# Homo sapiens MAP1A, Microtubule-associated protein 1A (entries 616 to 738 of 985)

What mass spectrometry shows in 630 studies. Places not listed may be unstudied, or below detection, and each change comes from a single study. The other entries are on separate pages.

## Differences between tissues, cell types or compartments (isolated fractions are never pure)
fibroblasts vs embryonic stem cells, in Homo sapiens: 9.9-fold higher (n=3)
fibroblasts vs iPSCs, in Homo sapiens: 11-fold higher (n=3)
foreskin fibroblasts vs H9 embryonic stem cells, in Homo sapiens: 5-fold higher (n=3)
foreskin fibroblasts vs HS980 embryonic stem cells, in Homo sapiens: 5.3-fold higher (n=3)
nuclear vs cytoplasmic fraction, mock-infected, in Homo sapiens foreskin fibroblasts: 4.3-fold lower (n=3)
nuclear fraction vs cytoplasmic fraction, in Homo sapiens HEK293F cells: quantified only in cytoplasm input (n=4)
microsomes vs cell lysate, in human HEK293T cells expressing cleavable epitope-tagged REEP5: 1.7-fold lower (n=3)
hepatic stellate cells vs hepatocytes, in Homo sapiens: quantified only in Stellate cells (n=3)
HT-29 cells vs iPSCs, in Homo sapiens: 4.9-fold lower (n=3)
HUVECs vs iPSCs, in Homo sapiens: 6.4-fold higher (n=3)
neurites vs somata, wild-type ZNF804A, in Homo sapiens iPSC-derived cortical neurons: 1.7-fold higher (n=5)
hSYN1::dTomato+ neurons vs SOX2::EGFP+ progenitors at day 40, in Homo sapiens: 1.4-fold higher (n=3)
hSYN1::dTomato+ neurons vs SOX2::EGFP+ progenitors at day 60, in Homo sapiens: 1.4-fold higher (n=3)
hSYN1::dTomato+ neurons vs SOX2::EGFP+ progenitors at day 120, in Homo sapiens: 1.3-fold lower (n=3)
islets vs exocrine tissue, non-pregnant, in Homo sapiens: 3.9-fold higher (n=6)
RKO cells vs iPSCs, in Homo sapiens: 4.1-fold lower (n=3)
spinal cord vs cerebral cortex, in formalin-fixed paraffin-embedded mid-gestation human fetal brain tissue (14-16 gestational weeks): 4.3-fold higher (n=6)
extracellular vesicles vs whole cell lysate, in Homo sapiens trophectoderm stem cells: 3.7-fold lower (n=6)

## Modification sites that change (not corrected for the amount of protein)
S1004 phosphorylation (P78559): 10% serum (10 min) vs untreated, in human cardiac myocytes (HCM) in culture: 9.9-fold higher (n=4)
S1004 phosphorylation (P78559): 10% serum (10 min) vs untreated, in human ML-1 cells: 2.2-fold higher (n=4)
S1013 phosphorylation (P78559): 10% serum (10 min) vs untreated, in human cardiac myocytes (HCM) in culture: 5.5-fold higher (n=4)
S1013 phosphorylation (P78559): 10% serum (10 min) vs untreated, in human ML-1 cells: 2.7-fold higher (n=4)
S1029 phosphorylation (P78559): DYRK1A(WT)-SFB overexpression vs parental, in human RPE-1 retinal pigment epithelial cells: 1.8-fold higher (n=4)
S1029 phosphorylation (P78559): kinase-dead DYRK1A(K188R)-SFB vs wild-type DYRK1A-SFB overexpression, in human RPE-1 retinal pigment epithelial cells: 1.4-fold lower (n=4)
S1069 phosphorylation (P78559): 10% serum (10 min) vs untreated, in human cardiac myocytes (HCM) in culture: 1.7-fold lower (n=4)
S1069 phosphorylation (P78559): advanced heart failure vs non-failing control, in left ventricle myocardium of adult humans: 3.8-fold higher (n=8)
S1069 phosphorylation (P78559): glucagon vs vehicle, in human hepatocellular carcinoma cells, phosphopeptide-enriched: 4.8-fold higher (n=4)
S1069 phosphorylation (P78559): activation for 6 h vs unstimulated, in human Jurkat T cells: 2.1-fold lower (n=3)
S1069 phosphorylation (P78559): USP7 inhibitor (2 h) vs untreated, in human retinal pigment epithelial cells: 2.4-fold lower (n=3)
S1069 phosphorylation (P78559): USP7 inhibitor (4 h) vs untreated, in human retinal pigment epithelial cells: 3.5-fold lower (n=2)
S1069 phosphorylation (P78559): okadaic acid vs untreated, in human retinal pigment epithelial cells: 1.4-fold lower (n=3)
S1069 phosphorylation (P78559): DYRK1A(WT)-SFB overexpression vs parental, in human RPE-1 retinal pigment epithelial cells: 1.7-fold higher (n=4)
S1069 phosphorylation (P78559): kinase-dead DYRK1A(K188R)-SFB vs wild-type DYRK1A-SFB overexpression, in human RPE-1 retinal pigment epithelial cells: 1.4-fold lower (n=4)
S1069 phosphorylation (P78559): 2 µM rosiglitazone vs solvent control, in differentiated human SGBS adipocytes at day 12: 1.8-fold lower (n=4)
S1069 phosphorylation (P78559): 10 µM ALGERNON (72 h) vs untreated, in human U251 glioblastoma cells: 1.6-fold lower (n=4)
S1146 phosphorylation (P78559): carboplatin vs untreated, control siRNA, in human 59M ovarian cancer cells: 2.4-fold higher (n=4)
S1146 phosphorylation (P78559): okadaic acid vs untreated, in human retinal pigment epithelial cells: 2.6-fold lower (n=3)
S1146 phosphorylation (P78559): DYRK1A(WT)-SFB overexpression vs parental, in human RPE-1 retinal pigment epithelial cells: 3.8-fold higher (n=4)
S1146 phosphorylation (P78559): kinase-dead DYRK1A(K188R)-SFB vs wild-type DYRK1A-SFB overexpression, in human RPE-1 retinal pigment epithelial cells: 3.2-fold lower (n=4)
S1146 phosphorylation (P78559): 4 days vs 0 min of differentiation, in human pluripotent stem cells differentiating into cerebral organoids: 1.5-fold higher (n=4)
S1146 phosphorylation (P78559): 8 days vs 0 min of differentiation, in human pluripotent stem cells differentiating into cerebral organoids: 2.4-fold higher (n=4)
S1146 phosphorylation (P78559): 10 µM ALGERNON (72 h) vs untreated, in human U251 glioblastoma cells: 2.2-fold lower (n=4)
S1146 phosphorylation (P78559): DYRK1A knockdown (doxycycline 72 h) vs same cells without doxycycline, in human U251 glioblastoma cells carrying doxycycline-inducible shRNA: 1.9-fold lower (n=4)
S1152 phosphorylation (P78559): CRP-XL (10 µg/ml, 5 min) vs resting, in washed blood platelets from healthy adult volunteers: 1.5-fold lower (n=5)
S1160 phosphorylation (P78559): okadaic acid vs untreated, in human retinal pigment epithelial cells: 2.8-fold lower (n=3)
S1160 phosphorylation (P78559): 10 µM ALGERNON (72 h) vs untreated, in human U251 glioblastoma cells: 2.2-fold lower (n=4)
S1172 phosphorylation (P78559): 30 min anti-IgM stimulation vs unstimulated, both with DMSO solvent, in human BL-2 Burkitt lymphoma cells: 2.1-fold higher (n=2)
S1172 phosphorylation (P78559): Humanin (200 nM, 12 h) vs untreated, in patient-derived glioblastoma stem-like cells grown in culture: 2.5-fold lower (n=3)
S1172 phosphorylation (P78559): MRTX1257 (24 h) vs DMSO, in human NCI-H358 lung cancer cells: 1.3-fold lower (n=4)
S1172 phosphorylation (P78559): activation for 15 min vs unstimulated, in human Jurkat T cells: 2.5-fold higher (n=3)
S1172 phosphorylation (P78559): activation for 6 h vs unstimulated, in human Jurkat T cells: 2.6-fold higher (n=3)
S1172 phosphorylation (P78559): activation for 18 h vs unstimulated, in human Jurkat T cells: 1.6-fold higher (n=3)
S1172 phosphorylation (P78559): 10% serum (10 min) vs untreated, in human ML-1 cells: 1.5-fold lower (n=4)
S1172 phosphorylation (P78559): cisplatin for 24 h vs untreated, V5 control cells, in human OVCAR5 ovarian cancer cells: 1.5-fold higher (n=4)
S1172 phosphorylation (P78559): DYRK1B-SFB overexpression (doxycycline, 36 h) vs DYRK1B control line, in human RPE1 epithelial cells: 1.8-fold higher (n=2)
S1172 phosphorylation (P78559): 2 µM rosiglitazone vs solvent control, in differentiated human SGBS adipocytes at day 12: 2-fold lower (n=4)
S1172 phosphorylation (P78559): 10 µM ALGERNON (72 h) vs untreated, in human U251 glioblastoma cells: 1.6-fold lower (n=4)
S1172 phosphorylation (P78559): DYRK1A knockdown (doxycycline 72 h) vs same cells without doxycycline, in human U251 glioblastoma cells carrying doxycycline-inducible shRNA: 1.7-fold lower (n=4)
S1198 phosphorylation (P78559): 10 µM ALGERNON (72 h) vs untreated, in human U251 glioblastoma cells: 2.5-fold lower (n=4)
S1203 phosphorylation (P78559): brigatinib (2.5 µM, 24 h) vs untreated, in human OVCAR-8 ovarian cancer cells: 2-fold higher (n=3)
S1218 phosphorylation (P78559): MRTX1257 (72 h) vs DMSO, in human NCI-H358 lung cancer cells: 1.4-fold lower (n=4)
S1264 phosphorylation (P78559): 2 µM rosiglitazone vs solvent control, in differentiated human SGBS adipocytes at day 12: 4.6-fold lower (n=4)
S1283 phosphorylation (P78559): 2 µM rosiglitazone vs solvent control, in differentiated human SGBS adipocytes at day 12: 2.5-fold lower (n=4)
S1283 phosphorylation (P78559): differentiated adipocytes (solvent) vs preadipocytes, in differentiated human SGBS adipocytes at day 12 vs human SGBS preadipocytes: 1.9-fold higher (n=4)
S1288 phosphorylation (P78559): 10 µM ALGERNON (72 h) vs untreated, in human U251 glioblastoma cells: 1.9-fold lower (n=4)
S1288 phosphorylation (P78559): DYRK1A shRNA vs scramble control, both with doxycycline for 72 h, in human U251 glioblastoma cells carrying doxycycline-inducible shRNA: 2.9-fold lower (n=4)
S1326 phosphorylation (P78559): activation for 6 h vs unstimulated, in human Jurkat T cells: 3.7-fold lower (n=3)
S1326 phosphorylation (P78559): cisplatin for 24 h vs untreated, V5-CT45 cells, in human OVCAR5 ovarian cancer cells: 1.6-fold lower (n=4)
S1326 phosphorylation (P78559): 2 µM rosiglitazone vs solvent control, in differentiated human SGBS adipocytes at day 12: 1.9-fold higher (n=4)
S1326 phosphorylation (P78559): 1 day vs 0 min of differentiation, in human pluripotent stem cells differentiating into cerebral organoids: 1.5-fold higher (n=4)
S1326 phosphorylation (P78559): 4 days vs 0 min of differentiation, in human pluripotent stem cells differentiating into cerebral organoids: 1.8-fold higher (n=4)
S1326 phosphorylation (P78559): 8 days vs 0 min of differentiation, in human pluripotent stem cells differentiating into cerebral organoids: 2.6-fold higher (n=4)
S1326 phosphorylation (P78559): 10 µM ALGERNON (72 h) vs untreated, in human U251 glioblastoma cells: 1.6-fold lower (n=4)
S1600 phosphorylation (P78559): activation for 15 min vs unstimulated, in human Jurkat T cells: 2.5-fold higher (n=3)
S1600 phosphorylation (P78559): activation for 6 h vs unstimulated, in human Jurkat T cells: 2-fold higher (n=3)
S1600 phosphorylation (P78559): vvDD-IL2 vaccinia virus infection vs mock, in human PANC-1 pancreatic carcinoma cells: 1.4-fold lower (n=4)
S1600 phosphorylation (P78559): okadaic acid vs untreated, in human retinal pigment epithelial cells: 1.3-fold lower (n=3)
S1600 phosphorylation (P78559): 2 µM rosiglitazone vs solvent control, in differentiated human SGBS adipocytes at day 12: 6.9-fold higher (n=4)
S1600 phosphorylation (P78559): differentiated adipocytes (solvent) vs preadipocytes, in differentiated human SGBS adipocytes at day 12 vs human SGBS preadipocytes: 50-fold lower (n=4)
S1600 phosphorylation (P78559): 4 days vs 0 min of differentiation, in human pluripotent stem cells differentiating into cerebral organoids: 1.5-fold lower (n=4)
S1600 phosphorylation (P78559): 10 µM ALGERNON (72 h) vs untreated, in human U251 glioblastoma cells: 1.9-fold lower (n=4)
S1626 phosphorylation (P78559): CRP-XL (10 µg/ml, 5 min) vs resting, in washed blood platelets from healthy adult volunteers: 5-fold higher (n=5)
S1626 phosphorylation (P78559): okadaic acid vs untreated, in human retinal pigment epithelial cells: 3.7-fold higher (n=3)
S1654 phosphorylation (P78559): activation for 6 h vs unstimulated, in human Jurkat T cells: 2.4-fold lower (n=3)
S1654 phosphorylation (P78559): vvDD-IL2 vaccinia virus infection vs mock, in human PANC-1 pancreatic carcinoma cells: 1.4-fold lower (n=4)
S1654 phosphorylation (P78559): 2 µM rosiglitazone vs solvent control, in differentiated human SGBS adipocytes at day 12: 1.7-fold lower (n=4)
S1654 phosphorylation (P78559): 1 day vs 0 min of differentiation, in human pluripotent stem cells differentiating into cerebral organoids: 1.4-fold higher (n=4)
S1654 phosphorylation (P78559): 4 days vs 0 min of differentiation, in human pluripotent stem cells differentiating into cerebral organoids: 1.4-fold higher (n=4)
S1654 phosphorylation (P78559): 8 days vs 0 min of differentiation, in human pluripotent stem cells differentiating into cerebral organoids: 2.7-fold higher (n=4)
S1654 phosphorylation (P78559): 10 µM ALGERNON (72 h) vs untreated, in human U251 glioblastoma cells: 2.5-fold lower (n=4)
S1675 phosphorylation (P78559): USP7 inhibitor (4 h) vs untreated, in human retinal pigment epithelial cells: 1.4-fold lower (n=2)
S1675 phosphorylation (P78559): okadaic acid vs untreated, in human retinal pigment epithelial cells: 1.6-fold lower (n=3)
S1675 phosphorylation (P78559): DYRK1A(WT)-SFB overexpression vs parental, in human RPE-1 retinal pigment epithelial cells: 1.6-fold lower (n=4)
S1675 phosphorylation (P78559): kinase-dead DYRK1A(K188R)-SFB vs wild-type DYRK1A-SFB overexpression, in human RPE-1 retinal pigment epithelial cells: 2-fold higher (n=4)
S1675 phosphorylation (P78559): differentiated adipocytes (solvent) vs preadipocytes, in differentiated human SGBS adipocytes at day 12 vs human SGBS preadipocytes: 1.8-fold lower (n=4)
S1675 phosphorylation (P78559): 8 days vs 0 min of differentiation, in human pluripotent stem cells differentiating into cerebral organoids: 1.3-fold higher (n=4)
S1675 phosphorylation (P78559): 10 µM ALGERNON (72 h) vs untreated, in human U251 glioblastoma cells: 1.5-fold lower (n=4)
S1675 phosphorylation (P78559): DYRK1A knockdown (doxycycline 72 h) vs same cells without doxycycline, in human U251 glioblastoma cells carrying doxycycline-inducible shRNA: 1.8-fold lower (n=4)
S1749 phosphorylation (P78559): 10% serum (10 min) vs untreated, in human cardiac myocytes (HCM) in culture: 2.9-fold higher (n=4)
S1749 phosphorylation (P78559): 10% serum (10 min) vs untreated, in human ML-1 cells: 1.7-fold higher (n=4)
S1761 phosphorylation (P78559): brigatinib (2.5 µM, 24 h) vs untreated, in human OVCAR-8 ovarian cancer cells: 2.1-fold higher (n=3)
S1761 phosphorylation (P78559): kinase-dead DYRK1A(K188R)-SFB vs wild-type DYRK1A-SFB overexpression, in human RPE-1 retinal pigment epithelial cells: 1.5-fold higher (n=4)
S1761 phosphorylation (P78559): 2 µM rosiglitazone vs solvent control, in differentiated human SGBS adipocytes at day 12: 2.1-fold lower (n=4)
S1761 phosphorylation (P78559): differentiated adipocytes (solvent) vs preadipocytes, in differentiated human SGBS adipocytes at day 12 vs human SGBS preadipocytes: 2.1-fold higher (n=4)
S1762 phosphorylation (P78559): activation for 6 h vs unstimulated, in human Jurkat T cells: 1.8-fold lower (n=3)
S1762 phosphorylation (P78559): DYRK1B-SFB overexpression (doxycycline, 36 h) vs DYRK1B control line, in human RPE1 epithelial cells: 1.3-fold lower (n=2)
S1762 phosphorylation (P78559): kinase-dead DYRK1A(K188R)-SFB vs wild-type DYRK1A-SFB overexpression, in human RPE-1 retinal pigment epithelial cells: 2.2-fold higher (n=4)
S1762 phosphorylation (P78559): differentiated adipocytes (solvent) vs preadipocytes, in differentiated human SGBS adipocytes at day 12 vs human SGBS preadipocytes: 2.5-fold higher (n=4)
S1762 phosphorylation (P78559): DYRK1A knockdown (doxycycline 72 h) vs same cells without doxycycline, in human U251 glioblastoma cells carrying doxycycline-inducible shRNA: 1.8-fold lower (n=4)
S1776 phosphorylation (P78559): DYRK1A(WT)-SFB overexpression vs parental, in human RPE-1 retinal pigment epithelial cells: 2.9-fold higher (n=4)
S1776 phosphorylation (P78559): kinase-dead DYRK1A(K188R)-SFB vs wild-type DYRK1A-SFB overexpression, in human RPE-1 retinal pigment epithelial cells: 2-fold lower (n=4)
S1776 phosphorylation (P78559): 2 µM rosiglitazone vs solvent control, in differentiated human SGBS adipocytes at day 12: 4.4-fold higher (n=4)
S1776 phosphorylation (P78559): 8 days vs 0 min of differentiation, in human pluripotent stem cells differentiating into cerebral organoids: 2.5-fold higher (n=4)
S1776 phosphorylation (P78559): 10 µM ALGERNON (72 h) vs untreated, in human U251 glioblastoma cells: 2.3-fold lower (n=4)
S1776 phosphorylation (P78559): DYRK1A knockdown (doxycycline 72 h) vs same cells without doxycycline, in human U251 glioblastoma cells carrying doxycycline-inducible shRNA: 2.1-fold lower (n=4)
S1791 phosphorylation (P78559): okadaic acid vs untreated, in human retinal pigment epithelial cells: 1.3-fold lower (n=3)
S1791 phosphorylation (P78559): DYRK1B-SFB overexpression (doxycycline, 36 h) vs DYRK1B control line, in human RPE1 epithelial cells: 3.5-fold higher (n=2)
S1791 phosphorylation (P78559): DYRK1A(WT)-SFB overexpression vs parental, in human RPE-1 retinal pigment epithelial cells: 3.1-fold higher (n=4)
S1791 phosphorylation (P78559): kinase-dead DYRK1A(K188R)-SFB vs wild-type DYRK1A-SFB overexpression, in human RPE-1 retinal pigment epithelial cells: 2.2-fold lower (n=4)
S1791 phosphorylation (P78559): 10 µM ALGERNON (72 h) vs untreated, in human U251 glioblastoma cells: 2.8-fold lower (n=4)
S1797 phosphorylation (P78559): 10% serum (10 min) vs untreated, in human ML-1 cells: 1.6-fold lower (n=4)
S1797 phosphorylation (P78559): okadaic acid vs untreated, in human retinal pigment epithelial cells: 1.4-fold lower (n=3)
S1797 phosphorylation (P78559): DYRK1A(WT)-SFB overexpression vs parental, in human RPE-1 retinal pigment epithelial cells: 1.4-fold higher (n=4)